# Ngly1, Peptide-N(4)-(N-acetyl-beta-glucosaminyl)asparagine amidase, Mus musculus [Q9JI78]

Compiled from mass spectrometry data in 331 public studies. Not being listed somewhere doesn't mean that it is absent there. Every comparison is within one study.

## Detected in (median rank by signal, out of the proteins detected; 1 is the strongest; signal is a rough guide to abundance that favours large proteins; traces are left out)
• gonadal white adipocytes — rank 450 of 7600 (1 study)
• mini-oocytes — rank 520 of 6000 (1 study)
• spinal cord stem cell cultures — rank 660 of 7700 (1 study)
• MII oocytes — rank 830 of 5200 (3 studies, 780 to 930)
• late 2-cell embryo — rank 850 of 5200 (2 studies, 820 to 880)
• late 1-cell embryo — rank 870 of 5200 (2 studies, 770 to 960)
• full-grown oocytes — rank 720 of 3200 (2 studies, 630 to 800)
• 1-cell embryo — rank 720 of 2500 (1 study)
• naive CD4+ T cells — rank 980 of 4200 (2 studies, 860 to 1100)
• testis — rank 1100 of 5500 (8 studies, middle half 930 to 1400)
• 2-cell embryo — rank 800 of 2200 (1 study)
• nucleus pulposus — rank 1100 of 4300 (1 study)
• round spermatids — rank 1400 of 6100 (2 studies, 1100 to 1600)
• 4-cell embryo — rank 800 of 2000 (3 studies, 700 to 850)
• 8-cell embryo — rank 920 of 2400 (3 studies, 680 to 980)
• pericytes — rank 1400 of 5000 (1 study)
• morula — rank 1100 of 3300 (3 studies, 860 to 1900)
• γδT17 cells — rank 1500 of 6100 (1 study)
• cytotoxic T cells — rank 1700 of 6600 (5 studies, 1200 to 2200)
• naive CD8+ T cells — rank 1500 of 4700 (2 studies, 1400 to 1600)
• activated CD4+ T cells — rank 1600 of 4600 (2 studies, 1400 to 1700)
• pancreatic islets — rank 2000 of 7200 (4 studies, 1000 to 2700)
• tibialis anterior muscle — rank 1300 of 3000 (1 study)
• pancreas — rank 2000 of 7400 (2 studies, 1800 to 2200)
• natural killer cells — rank 1700 of 4600 (2 studies, 1600 to 1700)
• intestinal crypts — rank 1600 of 4100 (1 study)
• colon epithelial cells — rank 2200 of 7300 (2 studies, 1700 to 2700)
• T cells — rank 2200 of 6800 (2 studies, 1900 to 2400)
• lymph node T cells — rank 2200 of 7000 (1 study)
• oocytes — rank 1200 of 2000 (7 studies, 620 to 1300)
• subcutaneous adipose tissue — rank 2500 of 8700 (1 study)
• oocytes and preimplantation embryos — rank 1400 of 2600 (1 study)
• glomeruli — rank 2700 of 9700 (1 study)
• sperm — rank 1800 of 4600 (2 studies, 1800 to 1900)
• reticulocytes — rank 1300 of 2500 (1 study)
• tenocytes — rank 2200 of 6200 (1 study)
• visceral adipose tissue — rank 2700 of 8700 (1 study)
• pre-B cells — rank 1600 of 3100 (1 study)
• cortical astrocytes — rank 2400 of 6500 (1 study)
• CD8+ T cells — rank 2400 of 6600 (13 studies, middle half 2100 to 2800)
• activated splenocytes — rank 2200 of 5000 (1 study)
• CD4+ T cells — rank 2700 of 7100 (7 studies, 1700 to 2900)
• spermatocytes — rank 2700 of 7000 (1 study)
• Th2 cells — rank 2700 of 7200 (2 studies, 2400 to 3000)
• Paneth cells (Mus musculus with Salmonella enterica) — rank 2200 of 4600 (1 study)
• primary neurons — rank 3100 of 9200 (1 study)
• neural retina — rank 2600 of 6200 (2 studies, 2200 to 2900)
• activated T cells — rank 1600 of 2300 (1 study)
• gastric epithelial cells — rank 2200 of 4400 (1 study)
• E0771 cells — rank 2600 of 6000 (1 study)
• blood basophils — rank 2000 of 3700 (1 study)
• alveolar type 2 cells — rank 2100 of 3700 (1 study)
• sublingual gland — rank 2100 of 3900 (1 study)
• preMegE bone marrow progenitors — rank 2200 of 4200 (1 study)
• T-cell blasts — rank 2200 of 4100 (1 study)
• preCFU-E bone marrow progenitors — rank 2300 of 4400 (1 study)
• Paneth cells — rank 2300 of 4600 (1 study)
• distal colon — rank 2700 of 6000 (1 study)
• fibroblasts — rank 3100 of 7900 (1 study)
• heart left ventricle — rank 2500 of 5000 (3 studies, 1900 to 2700)
• podocytes — rank 3000 of 7400 (1 study)
• submandibular gland — rank 2200 of 3900 (1 study)
• skeletal muscle — rank 2300 of 4200 (6 studies, 1800 to 3600)
• spleen T cells — rank 2000 of 3300 (1 study)
• proximal colon — rank 2700 of 5900 (1 study)
• thalamus — rank 3300 of 8800 (1 study)
• paw skin — rank 3000 of 6900 (2 studies, 2900 to 3000)
• thymus — rank 3200 of 7800 (3 studies, 2200 to 3900)
• muscle — rank 2100 of 3500 (1 study)
• diaphragm — rank 2900 of 6100 (1 study)
• thoracic aorta — rank 3300 of 7900 (1 study)
• splenic red pulp macrophages — rank 2900 of 6400 (1 study)
• dorsal root ganglion — rank 3300 of 7900 (3 studies, 2300 to 3700)
• astrocytes — rank 3100 of 6800 (2 studies, 2000 to 4200)
• liver — rank 2800 of 5500 (57 studies, middle half 2200 to 3100)
• cortex — rank 2400 of 4200 (1 study)
• retina — rank 2900 of 6100 (5 studies, 2100 to 4500)
• bone marrow neutrophils — rank 2500 of 4200 (1 study)
• peripheral nerve — rank 2100 of 2900 (1 study)
• C2C12 cells — rank 3200 of 7200 (1 study)
• colon — rank 3400 of 8200 (4 studies, 340 to 4100)
• forebrain — rank 3300 of 7600 (1 study)
• skin fibroblasts — rank 2800 of 5400 (1 study)
• spleen — rank 3400 of 7500 (9 studies, middle half 2500 to 3700)
• B16-F10 cells — rank 3400 of 7400 (1 study)
• embryo head — rank 3400 of 7400 (1 study)
• lung — rank 3100 of 6300 (13 studies, middle half 2800 to 3800)
• jejunum — rank 3400 of 7600 (2 studies, 3300 to 3600)
• fetal liver HSPCs — rank 2400 of 3800 (1 study)
• hippocampal neurons — rank 3400 of 7300 (2 studies, 2700 to 4100)
• B cells — rank 3300 of 6800 (2 studies, 2700 to 3800)
• colon epithelium (Mus musculus with Citrobacter rodentium) — rank 3100 of 6300 (1 study)
• lung neutrophils — rank 2600 of 4200 (1 study)
• bone marrow pro/pre-B cells — rank 2600 of 4200 (1 study)
• calvarial osteoblasts — rank 2800 of 4800 (1 study)
• intestine — rank 3500 of 7800 (2 studies, 3500 to 3600)
• spinal cord neural stem cells — rank 2900 of 5400 (1 study)
• right atrium — rank 3000 of 5500 (2 studies, 2900 to 3100)
• pancreatic epithelial cells — rank 3000 of 5400 (1 study)
• liver endothelial cells — rank 2600 of 4100 (1 study)
• left atrium — rank 2900 of 5300 (2 studies, 2900 to 3000)
• blood progenitor cells — rank 3700 of 8300 (1 study)
• quadriceps muscle — rank 2800 of 4700 (2 studies, 2400 to 3200)
• spermatogonia — rank 3500 of 7300 (1 study)
• sciatic nerve — rank 3400 of 6700 (4 studies, 1700 to 3700)
• gastrocnemius muscle — rank 2800 of 4700 (2 studies, 2600 to 3100)
• ovary — rank 3200 of 5900 (1 study)
• stomach — rank 3600 of 7700 (3 studies, 3400 to 4400)
• pancreatic cancer organoids — rank 3000 of 5100 (1 study)
• cortical neurons — rank 3700 of 7700 (2 studies, 3200 to 4200)
• epididymal white adipose tissue — rank 3300 of 6200 (3 studies, 3100 to 3400)
• striatum — rank 3400 of 6500 (4 studies, 2900 to 4300)
• aorta — rank 2900 of 4800 (1 study)
• soleus muscle — rank 3000 of 4900 (4 studies, 2800 to 3600)
• blood myeloid cells — rank 3300 of 6000 (1 study)
• mast cells — rank 3500 of 6600 (1 study)
• hepatocytes — rank 3800 of 7700 (2 studies, 3000 to 4600)
• kidney — rank 3400 of 6200 (12 studies, middle half 2500 to 3700)
• brown adipose tissue — rank 3400 of 6000 (5 studies, 2500 to 3700)
• left ventricle — rank 3000 of 4900 (4 studies, 2600 to 3200)
• heart — rank 3200 of 5200 (8 studies, middle half 2800 to 3600)
• brain — rank 3600 of 6800 (16 studies, middle half 3200 to 4100)
• right ventricle — rank 3100 of 4900 (3 studies, 2800 to 3300)
• midbrain — rank 3100 of 5100 (1 study)
• gonadal adipose tissue — rank 3500 of 6400 (1 study)
• hippocampus — rank 3500 of 6300 (6 studies, 3200 to 4600)
• bone marrow — rank 3900 of 7600 (2 studies, 3500 to 4300)
• ileum — rank 3500 of 6100 (1 study)
• cecum — rank 2900 of 4200 (1 study)
• peritoneal mast cells — rank 3100 of 4700 (1 study)
• intestinal epithelial cells — rank 3900 of 7300 (1 study)
• primary myoblasts — rank 3500 of 6000 (1 study)
• cortical GFP-negative cells — rank 3100 of 4700 (1 study)
• spleen B cells — rank 3500 of 5900 (2 studies, 3400 to 3600)
• brain endothelial cells — rank 3600 of 6400 (2 studies, 3500 to 3800)
• activated B cells — rank 4100 of 7800 (2 studies, 3700 to 4400)
• cerebral cortex — rank 3900 of 7000 (4 studies, 3200 to 5000)
• marginal zone B cells — rank 3300 of 4900 (1 study)
• splenic marginal zone B cells — rank 3300 of 4900 (1 study)
• lung fibroblasts — rank 3900 of 7100 (1 study)
• anterior presomitic mesoderm — rank 4100 of 7800 (1 study)
• dentate gyrus — rank 3200 of 4700 (1 study)
• cerebellum — rank 3900 of 7000 (2 studies, 3100 to 4700)
• Th17 cells — rank 3700 of 6000 (1 study)
• small intestine — rank 3900 of 6900 (1 study)
• nucleus accumbens — rank 3500 of 5400 (1 study)
• muscle stem cells — rank 3700 of 5900 (2 studies, 2600 to 4700)
• somites — rank 4300 of 7800 (1 study)
• kidney tubules — rank 3900 of 6600 (1 study)
• NIH-3T3 cells — rank 3700 of 5700 (1 study)
• kidney glomerulus — rank 4600 of 8800 (1 study)
• peritoneal macrophages — rank 4000 of 6800 (1 study)
• subcutaneous white adipose tissue — rank 3800 of 6100 (3 studies, 2400 to 3900)
• bone marrow-derived macrophages — rank 3900 of 6400 (4 studies, 1800 to 5400)
• prefrontal cortex — rank 3900 of 6200 (1 study)
• posterior presomitic mesoderm — rank 4400 of 7800 (1 study)
• NSC-34 cells — rank 4000 of 6300 (1 study)
• embryonic fibroblasts — rank 4200 of 6900 (9 studies, middle half 4100 to 4600)
• liver sinusoidal endothelial cells — rank 4100 of 6500 (1 study)
• glomerulus — rank 4400 of 7400 (2 studies, 4100 to 4700)
• spinal cord macrophages — rank 4700 of 8400 (1 study)
• cardiac outflow tract — rank 4100 of 6200 (1 study)
• bEnd.3 cells — rank 3800 of 5600 (1 study)
• Hepa 1-6 cells — rank 4100 of 6100 (2 studies, 3100 to 5100)
• microglia — rank 4500 of 7200 (4 studies, 3900 to 6100)
• femur — rank 4200 of 6200 (1 study)
• hypothalamus — rank 4600 of 7100 (2 studies, 4200 to 4900)
• hepatoma cells — rank 5100 of 8600 (1 study)
• large intestine — rank 4800 of 7300 (1 study)
• bone marrow inflammatory monocytes — rank 4600 of 6700 (1 study)
• cultured microglia — rank 4800 of 7000 (1 study)
• ML-1 cells — rank 4900 of 7100 (1 study)

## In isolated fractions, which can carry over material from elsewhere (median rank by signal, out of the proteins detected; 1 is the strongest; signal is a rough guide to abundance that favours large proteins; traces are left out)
• brain endothelial cells, extracellular vesicles — rank 920 of 4900 (1 study)
• cerebral cortex, cytosol — rank 1900 of 8200 (1 study)
• hippocampus, cytosol — rank 2000 of 7800 (1 study)
• bone marrow, membranes — rank 2400 of 8500 (1 study)

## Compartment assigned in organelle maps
• cytoplasm — liver

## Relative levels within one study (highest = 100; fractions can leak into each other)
• late 2-cell embryo 100, late 1-cell embryo 99, MII oocytes 97, 4-cell embryo 94, down to blastocyst 30
• paw skin 100, sciatic nerve 89, dorsal root ganglion 75, dorsal spinal cord 44

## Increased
• Ybx1 shRNA knockdown vs non-targeting shRNA [mouse Ba/F3 pro-B cells expressing JAK2 V617F]: 1.5-fold (n=4)
• leukemia with heterozygous mutant IL7R vs control pro/pre-B cells [sorted CD45-intermediate B220-intermediate IgM-negative pro- and pre-B cell precursors from bone marrow of mice]: 5.1-fold (n=3)
• leukemia with homozygous mutant IL7R vs control pro/pre-B cells [sorted CD45-intermediate B220-intermediate IgM-negative pro- and pre-B cell precursors from bone marrow of mice]: 4.4-fold (n=3)
• wild-type LSD1 rescue vs Lsd1 knockout [mouse CCE embryonic stem cells]: 1.4-fold (n=4)
• catalytic-mutant LSD1 (A540E/K662A) rescue vs Lsd1 knockout [mouse CCE embryonic stem cells]: 1.5-fold (n=4)
• 4 weeks high-fat diet then 4 weeks chow vs 8 weeks regular chow [epididymal visceral white adipose tissue of mice]: 6.7-fold (n=5)
• 50 nM rapamycin (40 h) vs DMSO in Ctu1 knockout cells [mouse EPP2 pancreatic cancer cells with doxycycline-induced Cas9]: 1.6-fold (n=5)
• type 2 diabetes (DMSO vehicle) vs healthy control [hippocampus of adult mice]: 1.6-fold (n=4)
• differentiated enterocyte-like state (Wnt inhibition with IWP-2) vs crypt-like state (Wnt stimulation with CHIR99021) [mini-gut organoids grown from mouse Lgr5+ intestinal stem cells in Matrigel]: 1.6-fold (n=3)
• differentiated (Wnt inhibition, IWP-2) vs crypt-like (Wnt stimulation, CHIR99021) [mini-gut organoids grown in Matrigel from mouse Lgr5+ intestinal stem cells]: 1.6-fold (n=3)
• 30% caloric restriction vs ad libitum feeding, both with vehicle [kidney of adult male C57Bl6 mice]: quantified only in restriction + vehicle (n=5)
• hepatocyte-specific Atg7 knockout vs control [cytoplasmic fraction of livers from 3-month-old C57BL/6 mice]: 2.1-fold
• hepatocyte Atg7 knockout with p62 S351A vs control [cytoplasmic fraction of livers from 3-month-old C57BL/6 mice]: 2-fold
• postnatal day 15 vs day 10 [oocytes isolated from mouse ovaries]: 1.9-fold (n=6)
• round spermatids vs late diplotene spermatocytes [sorted male germ cells from mouse testis]: 1.5-fold (n=3)
• zygotene vs leptotene spermatocytes [sorted male germ cells from mouse testis]: 2-fold (n=3)
• activated (CD11a-positive) vs control (CD11a-negative) CD4+ T cells, in wild-type mice [flow-sorted splenic CD4+ T cells from Plasmodium chabaudi-infected mice at day 6 of infection]: 1.8-fold (n=3)

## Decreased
• LPS + IL-4 stimulation vs naive [primary B cells from mouse lymph nodes, activated in culture]: 1.8-fold (n=3)
• activated vs naive [primary B cells from mouse lymph nodes]: 1.8-fold (n=3)
• anti-CD40 + IL-4 (40 h) vs naive [B cells purified from lymph nodes of adult C57BL/6 mice]: 1.9-fold (n=3)
• anti-IgM (40 h) vs naive [B cells purified from lymph nodes of adult C57BL/6 mice]: 2.1-fold (n=3)
• anti-IgM + anti-CD40 (40 h) vs naive [B cells purified from lymph nodes of adult C57BL/6 mice]: 2.7-fold (n=3)
• anti-IgM + anti-CD40 + IL-4 (40 h) vs naive [B cells purified from lymph nodes of adult C57BL/6 mice]: 2.4-fold (n=3)
• anti-IgM + IL-4 (40 h) vs naive [B cells purified from lymph nodes of adult C57BL/6 mice]: 2-fold (n=3)
• blastocyst vs full-grown oocyte [blastocysts from C57BL/6J female x PWK/PhJ male mice, cultured in vitro from 8-cell embryos vs full-grown oocytes of C57BL/6J female mice]: 7.4-fold (n=2)
• CD3/CD28 activation for 24 h vs non-stimulated, empty vector [primary CD4+ T cells from mice transduced with an empty vector]: 1.8-fold (n=4)
• CD3/CD28 activation for 48 h vs non-stimulated, empty vector [primary CD4+ T cells from mice transduced with an empty vector]: 2-fold (n=4)
• CD3/CD28 stimulation for 48 h vs not stimulated, Foxk1 knockout [CD8+ T cells from wild-type mice]: 1.9-fold (n=4)
• CRM12 C. rodentium-attached cells (6 dpi) vs uninfected [EpCAM+ colonic epithelial cells sorted from distal colon of C57BL/6 mice]: 1.4-fold (n=3)
• CYLD-deficient vs wild-type, day 3 of reprogramming [mouse embryonic fibroblasts and early iPSC colonies during reprogramming with Yamanaka factors]: 2.4-fold (n=3)
• CYLD-deficient vs wild-type, day 4 of reprogramming [mouse embryonic fibroblasts and early iPSC colonies during reprogramming with Yamanaka factors]: 2.2-fold (n=3)
• day 3 vs day 0 of reprogramming, CYLD-deficient [mouse embryonic fibroblasts and early iPSC colonies during reprogramming with Yamanaka factors]: 1.7-fold (n=3)
• Lsd1 knockout vs wild type [mouse CCE embryonic stem cells]: 1.4-fold (n=4)
• 6-AN/Cys@ZIF-8 (24 h) vs untreated [mouse Hepa1-6 hepatoma cells]: 2.5-fold (n=4)
• Slc6a6 (TauT) knockout vs wild type [Lin-negative leukemia stem cells sorted from spleens of leukemic mice]: 1.6-fold (n=5)
• p62 T352A knock-in vs p62 wild type, both with hepatocyte Atg7 knockout [cytoplasmic fraction of livers from 3-month-old C57BL/6 mice]: 1.6-fold
• 450 mOsm/l medium vs 350 mOsm/l control, both at 37 °C [quiescent primary lung fibroblasts from mice, grown to confluence in culture]: 1.6-fold (n=2)
• LPS vs untreated, in ROSA control knockout cells [RAW264.7-Dox-Cas9 mouse macrophage cells with Cas9 induced by doxycycline]: 1.7-fold (n=3)
• human aromatase overexpression (AROM+) vs wild type [testis of 11-month-old male mice]: 2-fold (n=3)
• Mov10l1 conditional knockout vs littermate control [testes of adult mice]: 2.8-fold (n=5)
• NHWD870 (4 mg/kg, 3 weeks) vs untreated [testis of six-week-old male C57 mice]: 1.4-fold (n=3)

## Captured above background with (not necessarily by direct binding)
• BMAL1 pull-down vs IgG control, ZT7 [chromatin immunoprecipitates from formaldehyde-crosslinked liver of C57BL/6N mice]: quantified only in BMAL1 ZT7 (n=4)
• biotin added vs no biotin, after yeast cell uptake [streptavidin pull-downs from mouse MuTuDC dendritic cells expressing TurboID-IRAP]: quantified only in with biotin (n=4)

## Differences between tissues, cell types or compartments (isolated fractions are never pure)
• dorsal spinal cord vs dorsal root ganglia [Mus musculus]: 1.7-fold lower (n=6)
• kidney vs brain [Mus musculus]: 1.3-fold higher (n=2)
• liver vs brain [Mus musculus]: 1.7-fold higher (n=2)
• liver vs brain [Mus musculus]: 1.3-fold higher (n=2)
• exosomes vs parental cell lysate [Mus musculus T-cell blasts]: 2.4-fold higher (n=3)